## Rhizobium favelukesii cspA1, Cold shock protein cspJ

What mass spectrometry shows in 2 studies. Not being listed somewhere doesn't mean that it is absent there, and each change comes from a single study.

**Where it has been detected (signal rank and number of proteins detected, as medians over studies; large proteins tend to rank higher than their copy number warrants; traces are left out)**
cultured cells  rank 19 of 3300 (1 study)

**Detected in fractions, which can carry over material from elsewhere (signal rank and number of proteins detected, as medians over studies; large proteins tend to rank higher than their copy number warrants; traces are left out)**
cultured cells, cytosol  rank 97 of 1800 (1 study)
cultured cells, culture medium  rank 120 of 1000 (1 study)